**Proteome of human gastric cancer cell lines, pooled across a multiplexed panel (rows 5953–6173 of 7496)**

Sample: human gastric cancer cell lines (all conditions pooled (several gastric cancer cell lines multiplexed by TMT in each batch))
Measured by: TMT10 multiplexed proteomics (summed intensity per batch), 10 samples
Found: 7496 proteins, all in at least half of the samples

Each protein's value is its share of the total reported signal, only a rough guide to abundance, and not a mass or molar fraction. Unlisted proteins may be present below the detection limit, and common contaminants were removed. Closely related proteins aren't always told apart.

Nonsense-mediated mRNA decay factor SMG5 (SMG5): 1.6 ppm, seen in 9 of 10; Mitochondrial dynamics protein MIEF1 (MIEF1): 1.6 ppm, seen in 9 of 10; tRNA (guanine(10)-N(2))-methyltransferase TRMT11 (TRMT11): 1.6 ppm; Protein PET100 homolog, mitochondrial (PET100): 1.6 ppm, seen in 6 of 10; Probable ATP-dependent RNA helicase DHX35 (DHX35): 1.6 ppm; Ephrin type-B receptor 3 (EPHB3): 1.6 ppm, seen in 8 of 10; MORF4 family-associated protein 1 (MRFAP1): 1.6 ppm; Spermatogenesis-associated protein 20 (SPATA20): 1.6 ppm; Zinc finger protein castor homolog 1 (CASZ1): 1.6 ppm; Junctophilin-1 (JPH1): 1.6 ppm, seen in 8 of 10.
E3 ubiquitin-protein ligase MARCHF6 (MARCHF6): 1.6 ppm; Fos-related antigen 2 (FOSL2): 1.6 ppm, seen in 9 of 10; BLOC-2 complex member HPS6 (HPS6): 1.6 ppm; Signal-transducing adaptor protein 2 (STAP2): 1.6 ppm, seen in 8 of 10; Trafficking protein particle complex subunit 2-like protein (TRAPPC2L): 1.6 ppm; AN1-type zinc finger protein 6 (ZFAND6): 1.6 ppm; Glycosylated lysosomal membrane protein (GLMP): 1.6 ppm; Choline kinase alpha (CHKA): 1.6 ppm; Mitogen-activated protein kinase kinase kinase 4 (MAP3K4): 1.6 ppm; Adenine nucleotide translocase lysine N-methyltransferase (ANTKMT): 1.6 ppm.
General transcription factor 3C polypeptide 6 (GTF3C6): 1.6 ppm; Ankyrin repeat domain-containing protein 11 (ANKRD11): 1.6 ppm; Calcium/calmodulin-dependent protein kinase kinase 2 (CAMKK2): 1.6 ppm; Microtubule-associated protein tau (MAPT): 1.6 ppm, seen in 7 of 10; Cytokine receptor-like factor 3 (CRLF3): 1.6 ppm; Polypeptide N-acetylgalactosaminyltransferase 10 (GALNT10): 1.6 ppm; Gasdermin-E (GSDME): 1.6 ppm, seen in 8 of 10; UV radiation resistance-associated gene protein (UVRAG): 1.6 ppm, seen in 8 of 10; MOB kinase activator 2 (MOB2): 1.6 ppm, seen in 7 of 10; Guanine nucleotide-binding protein subunit beta-4 (GNB4): 1.6 ppm, seen in 9 of 10.
Transmembrane 7 superfamily member 3 (TM7SF3): 1.6 ppm, seen in 6 of 10; Protein FAM98C (FAM98C): 1.6 ppm, seen in 9 of 10; Methylmalonyl-CoA epimerase, mitochondrial (MCEE): 1.6 ppm; Protein fem-1 homolog B (FEM1B): 1.6 ppm; Glutathione-specific gamma-glutamylcyclotransferase 2 (CHAC2): 1.6 ppm; Gasdermin-B (GSDMB): 1.6 ppm, seen in 6 of 10; Involucrin (IVL): 1.6 ppm, seen in 8 of 10; DNA-binding protein inhibitor ID-1 (ID1): 1.6 ppm; Selenoprotein K (SELENOK): 1.6 ppm; Biogenesis of lysosome-related organelles complex 1 subunit 2 (BLOC1S2): 1.6 ppm.
Arginine-glutamic acid dipeptide repeats protein (RERE): 1.6 ppm; Intraflagellar transport protein 20 homolog (IFT20): 1.6 ppm, seen in 9 of 10; Fas apoptotic inhibitory molecule 1 (FAIM): 1.6 ppm, seen in 8 of 10; WD repeat-containing protein 81 (WDR81): 1.6 ppm, seen in 9 of 10; Proton-coupled zinc antiporter SLC30A9, mitochondrial (SLC30A9): 1.6 ppm; Alpha-ketoglutarate-dependent dioxygenase alkB homolog 7, mitochondrial (ALKBH7): 1.6 ppm, seen in 9 of 10; Solute carrier family 15 member 4 (SLC15A4): 1.6 ppm; Inactive tyrosine-protein kinase PRAG1 (PRAG1): 1.6 ppm; Peptidyl-prolyl cis-trans isomerase FKBP7 (FKBP7): 1.6 ppm; Syntaxin-binding protein 5 (STXBP5): 1.6 ppm, seen in 8 of 10.
Transcription factor ETV6 (ETV6): 1.6 ppm, seen in 8 of 10; Centrin-3 (CETN3): 1.5 ppm, seen in 7 of 10; Adenosine deaminase (ADA): 1.5 ppm; Trafficking protein particle complex subunit 12 (TRAPPC12): 1.5 ppm; Tumor necrosis factor receptor superfamily member 21 (TNFRSF21): 1.5 ppm; Ataxin-3 (ATXN3): 1.5 ppm; Cysteine-rich motor neuron 1 protein (CRIM1): 1.5 ppm, seen in 7 of 10; Zinc transporter 6 (SLC30A6): 1.5 ppm, seen in 9 of 10; Uroplakin-1b (UPK1B): 1.5 ppm, seen in 8 of 10; Protein HID1 (HID1): 1.5 ppm, seen in 9 of 10.
Protein FAM83F (FAM83F): 1.5 ppm; Protein NDRG2 (NDRG2): 1.5 ppm, seen in 9 of 10; Protein YIF1B (YIF1B): 1.5 ppm, seen in 8 of 10; Ran guanine nucleotide release factor (RANGRF): 1.5 ppm, seen in 8 of 10; Cell division control protein 45 homolog (CDC45): 1.5 ppm, seen in 7 of 10; Guanine nucleotide-binding protein G(I)/G(S)/G(O) subunit gamma-4 (GNG4): 1.5 ppm, seen in 9 of 10; GPI ethanolamine phosphate transferase 2, catalytic subunit (PIGG): 1.5 ppm; Zinc finger protein 460 (ZNF460): 1.5 ppm, seen in 8 of 10; tRNA (34-2'-O)-methyltransferase regulator WDR6 (WDR6): 1.5 ppm; Anaphase-promoting complex subunit 16 (ANAPC16): 1.5 ppm.
Solute carrier organic anion transporter family member 4A1 (SLCO4A1): 1.5 ppm, seen in 8 of 10; Disabled homolog 2-interacting protein (DAB2IP): 1.5 ppm; Cyclin-dependent kinase 2-interacting protein (CINP): 1.5 ppm; MAPK regulated corepressor interacting protein 2 (MCRIP2): 1.5 ppm; Golgi reassembly-stacking protein 1 (GORASP1): 1.5 ppm, seen in 9 of 10; DENN domain-containing protein 2D (DENND2D): 1.5 ppm; General transcription factor IIH subunit 5 (GTF2H5): 1.5 ppm, seen in 9 of 10; Transmembrane and coiled-coil domain-containing protein 3 (TMCO3): 1.5 ppm, seen in 9 of 10; Mediator of RNA polymerase II transcription subunit 31 (MED31): 1.5 ppm, seen in 9 of 10; tRNA (guanosine(18)-2'-O)-methyltransferase TARBP1 (TARBP1): 1.5 ppm.
Centrosomal protein of 44 kDa (CEP44): 1.5 ppm; Progesterone-induced-blocking factor 1 (PIBF1): 1.5 ppm; Protein C10 (C12orf57): 1.5 ppm; P2X purinoceptor 4 (P2RX4): 1.5 ppm, seen in 9 of 10; Stromal interaction molecule 2 (STIM2): 1.5 ppm; Sodium-dependent phosphate transport protein 2C (SLC34A3): 1.5 ppm, seen in 6 of 10; Ubiquitin-associated domain-containing protein 1 (UBAC1): 1.5 ppm, seen in 9 of 10; Zinc finger protein 592 (ZNF592): 1.5 ppm; LETM1 domain-containing protein 1 (LETMD1): 1.5 ppm, seen in 9 of 10; Discoidin, CUB and LCCL domain-containing protein 1 (DCBLD1): 1.5 ppm, seen in 7 of 10.
Leucine-rich repeat-containing protein 20 (LRRC20): 1.5 ppm, seen in 7 of 10; NAD-dependent protein deacetylase sirtuin-2 (SIRT2): 1.5 ppm, seen in 9 of 10; E3 ubiquitin-protein ligase LRSAM1 (LRSAM1): 1.5 ppm; Dolichol kinase (DOLK): 1.5 ppm, seen in 9 of 10; Melanoma-associated antigen D1 (MAGED1): 1.5 ppm; Dynamin-3 (DNM3): 1.5 ppm, seen in 8 of 10; Suppressor APC domain-containing protein 2 (SAPCD2): 1.5 ppm; Interleukin-1 receptor-associated kinase 4 (IRAK4): 1.5 ppm, seen in 8 of 10; Spindlin interactor and repressor of chromatin-binding protein (SPINDOC): 1.5 ppm; GrpE protein homolog 2, mitochondrial (GRPEL2): 1.5 ppm, seen in 9 of 10.
Rapamycin-insensitive companion of mTOR (RICTOR): 1.5 ppm, seen in 9 of 10; Uncharacterized protein CXorf38 (CXorf38): 1.5 ppm; Neurogenic locus notch homolog protein 1 (NOTCH1): 1.5 ppm; Cyclin-dependent kinase 16 (CDK16): 1.5 ppm; Zinc finger protein 106 (ZNF106): 1.5 ppm, seen in 9 of 10; Cytosolic 10-formyltetrahydrofolate dehydrogenase (ALDH1L1): 1.5 ppm, seen in 7 of 10; NHL repeat-containing protein 3 (NHLRC3): 1.5 ppm, seen in 9 of 10; Tripartite motif-containing protein 14 (TRIM14): 1.5 ppm, seen in 9 of 10; Protein diaphanous homolog 3 (DIAPH3): 1.5 ppm; Ubiquitin carboxyl-terminal hydrolase 12 (USP12): 1.5 ppm.
Endonuclease III-like protein 1 (NTHL1): 1.5 ppm, seen in 9 of 10; Rho GTPase-activating protein 29 (ARHGAP29): 1.5 ppm, seen in 9 of 10; Receptor-type tyrosine-protein phosphatase gamma (PTPRG): 1.4 ppm, seen in 9 of 10; Formin-binding protein 1 (FNBP1): 1.4 ppm, seen in 9 of 10; Coiled-coil domain-containing protein 50 (CCDC50): 1.4 ppm, seen in 7 of 10; Very low-density lipoprotein receptor (VLDLR): 1.4 ppm, seen in 9 of 10; Catechol O-methyltransferase domain-containing protein 1 (COMTD1): 1.4 ppm; Protein unc-93 homolog B1 (UNC93B1): 1.4 ppm, seen in 9 of 10; Mitochondrial calcium uniporter regulator 1 (MCUR1): 1.4 ppm, seen in 9 of 10; Cell cycle progression protein 1 (CCPG1): 1.4 ppm.
Calcium-responsive transactivator (SS18L1): 1.4 ppm, seen in 9 of 10; E3 ubiquitin-protein ligase TRIM4 (TRIM4): 1.4 ppm, seen in 9 of 10; 2-(3-amino-3-carboxypropyl)histidine synthase subunit 1 (DPH1): 1.4 ppm; DNL-type zinc finger protein (DNLZ): 1.4 ppm, seen in 9 of 10; Snurportin-1 (SNUPN): 1.4 ppm, seen in 9 of 10; Mothers against decapentaplegic homolog 2 (SMAD2): 1.4 ppm, seen in 9 of 10; Prostatic acid phosphatase (ACP3): 1.4 ppm, seen in 7 of 10; Copper homeostasis protein cutC homolog (CUTC): 1.4 ppm; Condensin-2 complex subunit H2 (NCAPH2): 1.4 ppm, seen in 9 of 10; Prostaglandin G/H synthase 2 (PTGS2): 1.4 ppm.
Cytochrome P450 4F12 (CYP4F12): 1.4 ppm, seen in 7 of 10; Muscleblind-like protein 2 (MBNL2): 1.4 ppm, seen in 7 of 10; NCK-interacting protein with SH3 domain (NCKIPSD): 1.4 ppm; F-box only protein 21 (FBXO21): 1.4 ppm; Rab9 effector protein with kelch motifs (RABEPK): 1.4 ppm, seen in 5 of 10; Ubiquitin carboxyl-terminal hydrolase 42 (USP42): 1.4 ppm; Coiled-coil domain-containing protein 127 (CCDC127): 1.4 ppm, seen in 8 of 10; Endoplasmic reticulum protein SC65 (P3H4): 1.4 ppm, seen in 8 of 10; Protein MMP24OS (MMP24OS): 1.4 ppm, seen in 9 of 10; Retinitis pigmentosa 9 protein (RP9): 1.4 ppm, seen in 7 of 10.
Homocysteine-responsive endoplasmic reticulum-resident ubiquitin-like domain member 1 protein (HERPUD1): 1.4 ppm, seen in 9 of 10; Protein DOP1B (DOP1B): 1.4 ppm, seen in 7 of 10; Beta-enolase (ENO3): 1.4 ppm, seen in 8 of 10; ADP-ribosylation factor-binding protein GGA3 (GGA3): 1.4 ppm, seen in 9 of 10; Serum paraoxonase/lactonase 3 (PON3): 1.4 ppm, seen in 7 of 10; E3 ubiquitin-protein ligase MGRN1 (MGRN1): 1.4 ppm; Phosphatidylinositol-3-phosphate phosphatase MTMR1 (MTMR1): 1.4 ppm; Rho GTPase-activating protein 10 (ARHGAP10): 1.4 ppm, seen in 7 of 10; Transcriptional adapter 1 (TADA1): 1.4 ppm, seen in 8 of 10; Carbonic anhydrase 12 (CA12): 1.4 ppm, seen in 9 of 10.
RNA polymerase II-associated protein 1 (RPAP1): 1.4 ppm; BPI fold-containing family B member 1 (BPIFB1): 1.4 ppm, seen in 9 of 10; Maternal embryonic leucine zipper kinase (MELK): 1.4 ppm, seen in 8 of 10; WD repeat domain-containing protein 83 (WDR83): 1.4 ppm; HAUS augmin-like complex subunit 6 (HAUS6): 1.4 ppm; LYR motif-containing protein 2 (LYRM2): 1.4 ppm, seen in 8 of 10; Runt-related transcription factor 2 (RUNX2/RUNX3): 1.4 ppm, seen in 9 of 10; tRNA pseudouridine(38/39) synthase (PUS3): 1.4 ppm, seen in 9 of 10; Tandem C2 domains nuclear protein (TC2N): 1.4 ppm, seen in 9 of 10; Carnosine N-methyltransferase (CARNMT1): 1.4 ppm, seen in 9 of 10.
Lysine-specific demethylase 4A (KDM4A): 1.4 ppm; Cerebellar degeneration-related protein 2-like (CDR2L): 1.4 ppm, seen in 9 of 10; Metalloreductase STEAP2 (STEAP2): 1.4 ppm, seen in 9 of 10; Zinc finger protein 503 (ZNF503): 1.4 ppm, seen in 9 of 10; Calcineurin-binding protein cabin-1 (CABIN1): 1.4 ppm; N-acylethanolamine-hydrolyzing acid amidase (NAAA): 1.4 ppm; Ras-related protein Rab-4B (RAB4B): 1.4 ppm, seen in 7 of 10; CD99 antigen-like protein 2 (CD99L2): 1.4 ppm, seen in 8 of 10; 4-aminobutyrate aminotransferase, mitochondrial (ABAT): 1.4 ppm, seen in 9 of 10; Polypeptide N-acetylgalactosaminyltransferase 12 (GALNT12): 1.4 ppm, seen in 8 of 10.
Calcyphosin (CAPS): 1.4 ppm, seen in 5 of 10; Prenylcysteine oxidase 1-like (PCYOX1L): 1.4 ppm; Cytochrome P450 4F2 (CYP4F2/CYP4F3): 1.4 ppm, seen in 9 of 10; Very long chain fatty acid elongase 5 (ELOVL5): 1.4 ppm, seen in 9 of 10; Tubulin alpha-3D chain (TUBA3D/TUBA3C/TUBA3E): 1.4 ppm, seen in 6 of 10; Heat shock protein beta-8 (HSPB8): 1.4 ppm, seen in 8 of 10; Brefeldin A-inhibited guanine nucleotide-exchange protein 3 (ARFGEF3): 1.4 ppm; AP-3 complex subunit sigma-2 (AP3S2): 1.4 ppm; Rho GTPase-activating protein 21 (ARHGAP21): 1.3 ppm, seen in 9 of 10; Baculoviral IAP repeat-containing protein 2 (BIRC2): 1.3 ppm, seen in 8 of 10.
Fatty acid-binding protein, intestinal (FABP2): 1.3 ppm, seen in 9 of 10; Coiled-coil domain-containing protein 9B (CCDC9B): 1.3 ppm, seen in 9 of 10; Excitatory amino acid transporter 1 (SLC1A3): 1.3 ppm, seen in 9 of 10; Carbohydrate sulfotransferase 14 (CHST14): 1.3 ppm; Epidermal retinol dehydrogenase 2 (SDR16C5): 1.3 ppm, seen in 8 of 10; Casein kinase I isoform gamma-1 (CSNK1G1): 1.3 ppm; Cadherin-2 (CDH2): 1.3 ppm, seen in 6 of 10; Anaphase-promoting complex subunit 10 (ANAPC10): 1.3 ppm, seen in 8 of 10; Dysferlin (DYSF): 1.3 ppm, seen in 9 of 10; Phosphatidylinositol-3,5-bisphosphate 3-phosphatase MTMR6 (MTMR6): 1.3 ppm, seen in 9 of 10.
Nonsense-mediated mRNA decay factor SMG7 (SMG7): 1.3 ppm; Autophagy-related protein 13 (ATG13): 1.3 ppm; Methionine synthase reductase (MTRR): 1.3 ppm, seen in 8 of 10; Alpha-catulin (CTNNAL1): 1.3 ppm, seen in 9 of 10; Exportin-6 (XPO6): 1.3 ppm; CDK5 regulatory subunit-associated protein 2 (CDK5RAP2): 1.3 ppm, seen in 9 of 10; PR domain zinc finger protein 10 (PRDM10): 1.3 ppm; Dystrophin (DMD): 1.3 ppm, seen in 8 of 10; Lysine-specific demethylase 2B (KDM2B): 1.3 ppm, seen in 8 of 10; Arf-GAP with GTPase, ANK repeat and PH domain-containing protein 3 (AGAP3): 1.3 ppm.
Arginine-hydroxylase NDUFAF5, mitochondrial (NDUFAF5): 1.3 ppm; Tumor protein 63 (TP63): 1.3 ppm, seen in 8 of 10; Transcription factor Dp-1 (TFDP1): 1.3 ppm; G protein pathway suppressor 2 (GPS2): 1.3 ppm, seen in 9 of 10; Sideroflexin-5 (SFXN5): 1.3 ppm; Forkhead box protein P1 (FOXP1): 1.3 ppm; 4-galactosyl-N-acetylglucosaminide 3-alpha-L-fucosyltransferase FUT6 (FUT6/FUT3/FUT5): 1.3 ppm, seen in 9 of 10; Pterin-4-alpha-carbinolamine dehydratase 2 (PCBD2): 1.3 ppm, seen in 9 of 10; Stearoyl-CoA desaturase 5 (SCD5): 1.3 ppm, seen in 9 of 10; Xylosyltransferase 2 (XYLT2): 1.3 ppm, seen in 9 of 10.
PMS1 protein homolog 1 (PMS1): 1.3 ppm, seen in 9 of 10; Phytanoyl-CoA dioxygenase, peroxisomal (PHYH): 1.3 ppm, seen in 7 of 10; YEATS domain-containing protein 2 (YEATS2): 1.3 ppm; Negative regulator of P-body association (NBDY): 1.3 ppm, seen in 7 of 10; BLOC-2 complex member HPS3 (HPS3): 1.3 ppm; Endothelial cell-selective adhesion molecule (ESAM): 1.3 ppm, seen in 6 of 10; Mitochondrial basic amino acids transporter (SLC25A29): 1.3 ppm, seen in 7 of 10; Low density lipoprotein receptor adapter protein 1 (LDLRAP1): 1.3 ppm; Golgi-associated plant pathogenesis-related protein 1 (GLIPR2): 1.3 ppm, seen in 7 of 10; Tight junction-associated protein 1 (TJAP1): 1.3 ppm.
tRNA-dihydrouridine(16/17) synthase [NAD(P)(+)]-like (DUS1L): 1.3 ppm, seen in 9 of 10.